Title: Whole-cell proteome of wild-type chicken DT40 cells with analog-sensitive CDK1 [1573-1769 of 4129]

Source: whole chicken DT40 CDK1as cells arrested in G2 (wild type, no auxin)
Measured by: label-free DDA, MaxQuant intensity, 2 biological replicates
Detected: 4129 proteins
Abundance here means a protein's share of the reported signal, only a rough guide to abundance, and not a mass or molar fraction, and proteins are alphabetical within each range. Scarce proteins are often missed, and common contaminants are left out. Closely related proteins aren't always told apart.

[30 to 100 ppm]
A0A8V0WZG9 – exodeoxyribonuclease III
AARSD1 – Alanyl-tRNA synthetase domain containing 1 [F1NC49]
ABCF3 – ATP binding cassette subfamily F member 3 [A0A8V0YXV2]
ACAD8 – Acyl-CoA dehydrogenase family member 8 [F1NNW2]
ACBD3 – Acyl-CoA binding domain containing 3 [A0A8V0YUV6]
ACO1 – Cytoplasmic aconitate hydratase [Q90875]
ACP5 – Acid phosphatase 5, tartrate resistant [A0A8V0XJX2]
ACTR5 – Actin-related protein 5 [Q5ZJA4]
ADRM1 – Proteasomal ubiquitin receptor ADRM1 [Q98SH3]
AHSA2 – AHA1, activator of heat shock 90kDa 2 (yeast) [E1BSW0]
ALDH9A1 – 4-trimethylaminobutyraldehyde dehydrogenase [A0A8V0Y9P9]
ALDOA – Fructose-bisphosphate aldolase [A0A8V0X4F7]
ANKFY1 – Ankyrin repeat and FYVE domain containing 1 [A0A8V1AMB3]
ANXA11 – Annexin [A0A8V0Y3W6]
AP2M1 – AP-2 complex subunit mu [Q5ZMP6]
AP3B1 – AP-3 complex subunit beta [A0A8V0YIV3]
ARFIP1 – ADP ribosylation factor interacting protein 1 [A0A1D5P997]
ARID2 – AT-rich interaction domain 2 [A0A8V0YTV6]
ARL6IP5 – PRA1 family protein 3 [Q5F433]
ARMC1 – Armadillo repeat-containing protein 1 [Q5ZMQ0]
ARMT1 – Sugar phosphate phosphatase [A0A8V0XT60]
ARVCF – Armadillo repeat deleted in velocardiofacial syndrome [A0A8V0ZTI6]
ATG7 – Ubiquitin-like modifier-activating enzyme ATG7 [Q5ZKY2]
ATP5I – ATP synthase subunit e, mitochondrial [A0A8V0YE92]
ATRX – DNA helicase [A0A8V0YT68]
BCAS2 – Pre-mRNA-splicing factor SPF27 [A0A8V1A7U7]
BCCIP – Protein BCCIP homolog [E1BUA8]
BRD4 – Bromodomain-containing protein 4 [A0A8V0XER3]
CASP8 – Caspase 8 [A0A8V0ZVJ3]
CBX5 – Chromobox 5 [A0A8V0ZRD1]
CD79B – B-cell antigen receptor complex-associated protein beta chain [Q8AV16]
CDC6 – Cell division control protein [A0A3Q2TYA4]
CDCA3 – Cell division cycle associated 3 [E1C8X5]
CLIP1 – CAP-Gly domain-containing linker protein 1 [O42184]
CLNS1A – Methylosome subunit pICln [A0A8V0X4F1]
COPS7A – COP9 signalosome subunit 7A [Q5ZJA1]
COPZ1 – COPI coat complex subunit zeta 1 [A0A8V0ZQ56]
CORO7 – Coronin [A0A8V0Z487]
CSTF1 – Cleavage stimulation factor 50 kDa subunit [E1C3Q4]
CTNND1 – Catenin delta 1 [A0A3Q2U1A5]
CTSA – Cathepsin A [A0A8V0YMN1]
CUL2 – Cullin 2 [A0A8V0XHD8]
CWF19L1 – Inhibitor of nuclear factor kappa-B kinase subunit alpha [A0A8V0XYS4]
CXCR5 – C-X-C motif chemokine receptor 5 [A0A8V1A284]
DDX41 – RNA helicase [A0A8V0Y242]
DDX51 – ATP-dependent RNA helicase [A0A8V1A5D6]
DHCR7 – 7-dehydrocholesterol reductase [A0A8V0ZGK4]
DNTTIP2 – Deoxynucleotidyltransferase terminal interacting protein 2 [A0A8V0ZY18]
DSCC1 – Sister chromatid cohesion protein DCC1 [A0A8V0Y3D7]
DTYMK – dTMP kinase [A0A8V1A2Y9]
DYL1 – Dynein light chain [A0A8V0ZIR6]
EBNA1BP2 – EBNA1 binding protein 2 [A0A8V0ZNT5]
EDF1 – Endothelial differentiation-related factor 1 homolog [Q5ZMC0]
EMB – Embigin [A2MXY3]
EXOSC6 – Exosome component 6 [A0A8V1A5A0]
EXOSC8 – Ribosomal RNA-processing protein 43 [A0A8V0XKS2]
FADD – Fas associated via death domain [F1NKQ7]
FAM96B – Cytosolic iron-sulfur assembly component 2B [E1BWV0]
FASTKD2 – FAST kinase domains 2 [E1BSE6]
FBXO22 – F-box protein 22 [A0A8V0ZW09]
FIP1L1 – Pre-mRNA 3-end-processing factor FIP1 [A0A8V0YQ64]
FKBP8 – peptidylprolyl isomerase [A0A8V1A2D9]
FNTB – Protein farnesyltransferase subunit beta [A0A1L1RSD4]
FPGS – tetrahydrofolate synthase [A0A8V1AJ93]
GABPA – GA binding protein transcription factor alpha subunit [Q5ZJ46]
GCDH – Glutaryl-CoA dehydrogenase, mitochondrial [A0A8V0X9H4]
GNB4 – G protein subunit beta 4 [E1BW98]
GSK3A – Glycogen synthase kinase-3 beta [A0A8V1A1J1]
GTF2F2 – General transcription factor IIF subunit 2 [A0A8V0XDY1]
HCLS1 – Hematopoietic cell-specific Lyn substrate 1 [A0A8V0XXK6]
HIBADH – 3-hydroxyisobutyrate dehydrogenase [A0A1D5PH80]
HMBS – hydroxymethylbilane synthase [A0A8V0ZS97]
HMGCL – Hydroxymethylglutaryl-CoA lyase, mitochondrial [P35915]
HMMR – Hyaluronan mediated motility receptor [A0A8V0YBZ2]
HPDL – 4-hydroxyphenylpyruvate dioxygenase [E1BX51]
HPRT1 – Hypoxanthine-guanine phosphoribosyltransferase [Q9W719]
IAH1 – Isoamyl acetate-hydrolyzing esterase 1 homolog [A0A8V0XIU4]
INTS7 – Integrator complex subunit 7 [Q5ZL91]
IST1 – IST1 homolog [A0A8V0XXX2]
JMJD6 – Bifunctional arginine demethylase and lysyl-hydroxylase JMJD6 [Q5ZMK5]
KNTC1 – Kinetochore associated 1 [A0A8V1A857]
LAMTOR1 – Ragulator complex protein LAMTOR1 [A0A8V0XD39]
LANCL1 – Glutathione S-transferase LANCL1 [A0A8V0Y5A9]
LOC107050717 – Calumenin [A0A8V0XAM1]
LOC121107538 – Large ribosomal subunit protein bL9m [A0A8V1AGX4]
LOC121111746 – H1.10 linker histone [A0A8V1A3E8]
LOC776992 – Uridine-cytidine kinase [A0A8V0Y5G1]
LRRC8C – Leucine rich repeat containing 8 VRAC subunit C [A0A8V0ZQB4]
LSM14A – LSM14A, mRNA processing body assembly factor [A0A8V0Y0U5]
LSM4 – U6 snRNA-associated Sm-like protein LSm4 [A0A8V1AB52]
LSM6 – LSM6 homolog, U6 small nuclear RNA and mRNA degradation associated [A0A8V0XVL8]
LSM8 – U6 snRNA-associated Sm-like protein LSm8 [A0A8V0XBA1]
LTV1 – Protein LTV1 homolog [A0A8V0XTG6]
LYN – Tyrosine-protein kinase [A0A8V0XKJ7]
MACROH2A1 – Core histone macro-H2A.1 [O93327]
MAD2L1 – MAD2 mitotic arrest deficient-like 1 (yeast) [A0A1L1RLV7]
MED17 – Mediator of RNA polymerase II transcription subunit 17 [Q5ZID1]
MED23 – Mediator of RNA polymerase II transcription subunit 23 [A0A8V0XRL4]
MED24 – Mediator of RNA polymerase II transcription subunit 24 [Q5F3M0]
MPI – Mannose-6-phosphate isomerase [A0A1D5Q008]
MRPL13 – Mitochondrial ribosomal protein L13 [A0A8V0XXP4]
MRPL28 – Large ribosomal subunit protein bL28m [F6UK13]
MRPS23 – Mitochondrial ribosomal protein S23 [E1C2E9]
MRPS5 – Small ribosomal subunit protein uS5m [A0A8V0YYB2]
MT-CYB – Cytochrome b [P18946]
MTOR – Serine/threonine-protein kinase TOR [F1NUX4]
NDUFB10 – NADH dehydrogenase [ubiquinone] 1 beta subcomplex subunit 10 [A0A8V0Z863]
NDUFB9 – NADH dehydrogenase [ubiquinone] 1 beta subcomplex subunit 9 [A0A1D5PNM0]
NDUFV1 – NADH:ubiquinone oxidoreductase core subunit V1 [A0A8V0ZN13]
NDUFV2 – NADH dehydrogenase [ubiquinone] flavoprotein 2, mitochondrial [A0A1D5PI06]
NECAP2 – NECAP endocytosis associated 2 [A0A8V0ZDW5]
NEMF – Nuclear export mediator factor [A0A8V0Z307]
NMD3 – 60S ribosomal export protein NMD3 [E1BTL9]
NMT2 – Glycylpeptide N-tetradecanoyltransferase [A0A8V0XGE6]
NPC1 – NPC intracellular cholesterol transporter 1 [A0A8V0XI63]
NPLOC4 – NPL4 homolog, ubiquitin recognition factor [A0A8V1ADC7]
OSTC – Oligosaccharyltransferase complex subunit OSTC [Q5ZJR3]
P21869 – Casein kinase II subunit alpha'
PALD1 – Paladin [Q8JHZ8]
PBK – PDZ binding kinase [F1NGQ3]
PDAP1 – PDGFA associated protein 1 [A0A8V0ZQB9]
PDCD2 – Programmed cell death 2 [A0A8V0XPX5]
PDCL3 – Phosducin-like protein 3 [Q5ZL90]
PEF1 – Peflin [A0A1D5P4Z5]
PI4KA – 1-phosphatidylinositol 4-kinase [A0A8V0ZYM1]
PIGS – Phosphatidylinositol glycan anchor biosynthesis class S [A0A8V1AGL5]
PNPT1 – polyribonucleotide nucleotidyltransferase [A0A1D5NZ09]
POLDIP3 – DNA polymerase delta interacting protein 3 [A0A8V0Y7E5]
POLR1B – DNA-directed RNA polymerase subunit beta [A0A8V0Z9Q2]
POLR2C – RNA polymerase II subunit C [E1BV97]
POLR2H – RNA polymerase II subunit H [A0A8V0YW78]
POLR3E – RNA polymerase III subunit E [A0A8V0Z9L9]
POP1 – POP1 homolog, ribonuclease P/MRP subunit [A0A8V0YEA9]
PPA2 – inorganic diphosphatase [A0A8V0XKR9]
PPP1CC – Serine/threonine-protein phosphatase [A0A8V0ZYK3]
PPT1 – Palmitoyl-protein thioesterase 1 [A0A8V0YR47]
PRMT7 – Protein arginine N-methyltransferase 7 [Q5ZIB9]
PSMB4 – Proteasome subunit beta [A0A8V1ABH8]
PSMF1 – Proteasome inhibitor PI31 subunit [Q5ZJL3]
PSMG2 – Proteasome assembly chaperone 2 [A0A8V0X9V0]
PTP4A2 – Protein tyrosine phosphatase 4A2 [A0A1D5PVR6]
RAB27A – Ras-related protein Rab-27A [A0A8V0ZEG2]
RACGAP1 – Rac GTPase activating protein 1 [A0A8V0ZZZ3]
RBM22 – Pre-mRNA-splicing factor RBM22 [Q5ZM16]
REQ – Zinc finger protein ubi-d4 [P58268]
REXO2 – RNA exonuclease 2 [A0A1L1RK74]
RHOT2 – Mitochondrial Rho GTPase 2 [Q5ZM83]
RIOK2 – non-specific serine/threonine protein kinase [A0A8V0YJP9]
RNPS1 – RNA binding protein with serine rich domain 1 [E1BV45]
ROCK1 – Rho-associated protein kinase [A0A8V0XRE1]
RP2 – Protein XRP2 [Q5ZHN4]
RPAP1 – RNA polymerase II associated protein 1 [A0A8V0ZBS1]
RPL7L1 – Ribosomal protein L7 like 1 [A0A8V0XLL0]
RPUSD2 – Pseudouridine synthase [A0A8V0ZYZ4]
RRP7A – Ribosomal RNA processing 7 homolog A [A0A8V0YB77]
SACM1L – Phosphatidylinositol-3-phosphatase SAC1 [A0A8V0Z8V8]
SCAF4 – SR-related CTD associated factor 4 [A0A8V0YB20]
SEPTIN8 – Septin [A0A8V0YP86]
SETD6 – N-lysine methyltransferase SETD6 [Q5ZK17]
SIRT2 – NAD-dependent protein deacetylase sirtuin-2 [A0A8V0Y0X1]
SLC1A4 – Amino acid transporter [E1BRV6]
SLC25A12 – Solute carrier family 25 member 12 [A0A8V0ZPU4]
SMAP2 – Stromal membrane-associated protein 2 [Q5F413]
SMG1 – non-specific serine/threonine protein kinase [E1BW33]
SMNDC1 – Survival of motor neuron-related-splicing factor 30 [E1BQK7]
SNX1 – Sorting nexin-1 [A0A1L1S0C5]
SRPRA – SRP receptor alpha subunit [A0A8V0ZYL0]
STK26 – non-specific serine/threonine protein kinase [A0A8V0YZS2]
SUPV3L1 – ATP-dependent RNA helicase SUPV3L1, mitochondrial [Q5ZJT0]
SURF4 – Surfeit locus protein 4 [Q800K9]
TCF25 – Transcription factor 25 [A0A8V0Y0J9]
TFIP11 – Tuftelin-interacting protein 11 [Q5ZII9]
TIA1 – TIA1 cytotoxic granule associated RNA binding protein [A0A8V0Z7W1]
TIMELESS – Timeless circadian regulator [A0A8V1A1A3]
TM9SF2 – Transmembrane 9 superfamily member [A0A8V0XMH2]
TMCO1 – Calcium load-activated calcium channel [A0A8V0YWS8]
TMEM11 – Transmembrane protein 11, mitochondrial [Q5ZLD4]
TMEM263 – Transmembrane protein 263 [Q5ZLA9]
TMEM33 – Transmembrane protein 33 [A0A8V0YKT5]
TOMM20 – Translocase of outer mitochondrial membrane 20 [A0A1D5PKT3]
TRIM33 – Tripartite motif containing 33 [F1P5H8]
TTC27 – Tetratricopeptide repeat protein 27 [Q5F3K0]
TUBGCP3 – Gamma-tubulin complex component [A0A8V0YDA9]
UBA5 – Ubiquitin-like modifier-activating enzyme 5 [Q6IVA4]
UBA6 – E1 ubiquitin-activating enzyme [A0A8V0XNP1]
UBQLN1 – Ubiquilin 1 [E1C477]
UFSP2 – Ufm1-specific protease 2 [Q5ZIF3]
VAMP3 – Vesicle-associated membrane protein 3 [F1P4I3]
VPREB3 – V-set pre-B cell surrogate light chain 3 [A0A8V0ZW77]
VPS45 – Vacuolar protein sorting 45 homolog [A0A8V1AGN0]
VPS53 – Vacuolar protein sorting-associated protein 53 homolog [Q5ZLD7]
WAPL – WAPL cohesin release factor [A0A8V0Y6K3]
WBP11 – WW domain-binding protein 11 [E1BSG7]
WBSCR22 – Williams-Beuren syndrome chromosome region 22 [A0A8V1AMG4]
WDR18 – WD repeat domain 18 [A0A8V1AC74]
YTHDF3 – YTH domain-containing family protein [A0A8V0XFA0]
ZZEF1 – Zinc finger ZZ-type and EF-hand domain containing 1 [A0A8V1AB20]